== Ap1g2 (Junctophilin) in Rattus norvegicus ==

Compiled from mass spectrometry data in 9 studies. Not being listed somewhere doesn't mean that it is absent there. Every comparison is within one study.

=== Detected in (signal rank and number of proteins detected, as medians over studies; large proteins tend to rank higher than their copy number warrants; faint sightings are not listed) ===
• submandibular gland [rank 1200 of 4700 (1 study)]
• NR8383 cells [rank 1700 of 6000 (1 study)]
• spermatids [rank 1700 of 4200 (1 study)]
• spermatocytes [rank 1900 of 4300 (1 study)]
• Sertoli cells [rank 2000 of 4400 (1 study)]
• kidney [rank 3500 of 7600 (2 studies, 2200 to 4700)]
• liver [rank 3000 of 5600 (2 studies, 1700 to 4300)]
• hippocampus [rank 3900 of 8500 (2 studies, 3600 to 4200)]
• cultured neuronal cells [rank 3700 of 6300 (1 study)]